ERV29 – ER-derived vesicles protein ERV29 in Saccharomyces cerevisiae

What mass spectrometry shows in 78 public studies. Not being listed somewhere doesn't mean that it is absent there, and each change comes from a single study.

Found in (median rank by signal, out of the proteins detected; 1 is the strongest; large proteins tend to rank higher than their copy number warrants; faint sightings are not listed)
* meiotic cells — #920 of 2600 (1 study)
* cultured cells — #1100 of 3300 (65 studies, middle half 880 to 1500)
* colonies — #1600 of 2500 (1 study)

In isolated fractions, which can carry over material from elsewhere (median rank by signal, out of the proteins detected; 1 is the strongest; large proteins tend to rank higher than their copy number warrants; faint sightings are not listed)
* cultured cells, ER membranes, Elo3 immunoisolation — #120 of 2100 (1 study)
* cultured cells, vacuolar membrane — #230 of 2600 (1 study)
* cultured cells, 24,000 g pellet — #410 of 3400 (1 study)
* cultured cells, ER membranes, Rtn1 immunoisolation — #320 of 1600 (1 study)
* cultured cells, 12,000 g pellet — #480 of 3600 (1 study)
* cultured cells, mitochondria — #490 of 3500 (2 studies, 410 to 580)
* cultured cells, 6,000 g pellet — #570 of 4000 (1 study)
* cultured cells, 78,000 g pellet — #520 of 2800 (1 study)
* cultured cells, 3,000 g pellet — #620 of 3900 (1 study)
* cultured cells, 1,000 g pellet — #660 of 3900 (1 study)
* cultured cells, insoluble fraction — #700 of 3000 (2 studies, 580 to 820)
* cultured cells, carbonate-washed membranes — #690 of 2900 (1 study)

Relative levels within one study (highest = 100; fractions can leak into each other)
* fractions of cultured cells: ER membranes, Rtn1 immunoisolation 100, carbonate-washed membranes 27, crude membranes 12, whole 6
* fractions of cultured cells: 6,000 g pellet 100, 3,000 g pellet 98, 24,000 g pellet 98, 1,000 g pellet 88, down to cytosol 4

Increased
* tunicamycin (4 h) vs untreated — wild-type Saccharomyces cerevisiae cells grown in SCD medium — 4.2x (n=4)
* tunicamycin (2 h) vs untreated — wild-type Saccharomyces cerevisiae cells grown in SCD medium — 1.7x (n=4)
* rpn4 deletion vs wild type, both untreated — wild-type Saccharomyces cerevisiae cells grown in SCD medium — 1.6x (n=4)
* tunicamycin (4 h) vs untreated, in rpn4 deletion cells — wild-type Saccharomyces cerevisiae cells grown in SCD medium — 2x (n=4)
* 12 °C vs 30 °C — Saccharomyces cerevisiae bioethanol strain Ethanol Red grown in anaerobic glucose-limited chemostats — 4.4x (n=3)
* 41°C for 4 h vs 25°C, in wild-type — Saccharomyces cerevisiae BY4741 cells grown in YPD — 2.1x (n=3)
* heat stress (39 C) vs unstressed, supernatant fraction — high-speed sedimentation fractions of cross-linked lysate of Saccharomyces cerevisiae cells expressing Myc-tagged Tpk3 — 1.6x (n=3)
* 8 mM DTT (2 h) vs untreated — whole-cell homogenate of Saccharomyces cerevisiae (strain SSY122) cells grown in SCD medium — 2.3x (n=3)
* 2 ug/ml tunicamycin (3 h) vs untreated — whole-cell homogenate of Saccharomyces cerevisiae (strain SSY122) cells grown in SCD medium — 2.8x (n=3)
* 37 °C vs 23 °C in wild type — mitochondria isolated from Saccharomyces cerevisiae YPH499 cells — 1.5x (n=4)

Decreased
* nitrogen limitation (C/N 50) vs carbon limitation — Saccharomyces cerevisiae chemostat cultures at dilution rate 0.2 per hour — 1.4x (n=2)
* 0.45 mM H2O2 (15 min) vs untreated, monosome fraction — sucrose gradient fractions of formaldehyde-crosslinked cytoplasmic extracts from Saccharomyces cerevisiae BY4741 cells — 2.4x (n=4)
* 10 mM 3-AT (15 min) vs untreated, monosome fraction — sucrose gradient fractions of formaldehyde-crosslinked cytoplasmic extracts from Saccharomyces cerevisiae BY4741 cells — 3.6x (n=4)
* desiccated and rehydrated soluble fraction vs total lysate — clarified lysate of Saccharomyces cerevisiae BY4742 cells from log-phase culture — 2.3x (n=3)

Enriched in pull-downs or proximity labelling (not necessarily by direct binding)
* HA-PUB1 WT pull-down vs background control pull-down — anti-HA pull-downs from Saccharomyces cerevisiae cell lysates — 5.9x (n=5)
* ALFA-tagged Lcb1 pull-down vs untagged control pull-down — anti-ALFA pull-downs from Saccharomyces cerevisiae cells — 4.4x (n=3)
* Phb2-FLAG pull-down vs untagged wild-type control, LDS elution — anti-FLAG pull-downs from lysed mitochondria of Saccharomyces cerevisiae — 3x (n=3)
* intermembrane space APEX vs no APEX, wild type — streptavidin pull-downs of biotinylated proteins from isolated mitochondria of Saccharomyces cerevisiae — quantified only in WT IMS-APEX (n=4)

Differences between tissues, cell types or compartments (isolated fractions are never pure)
* Elo3-isolated ER membranes vs whole cell lysate — Saccharomyces cerevisiae cells expressing Elo3 bait grown in SCD complete medium — 24x higher (n=3)
* Rtn1-isolated ER membranes vs whole cell lysate — Saccharomyces cerevisiae cells expressing Rtn1 bait grown in SCD complete medium — 23x higher (n=3)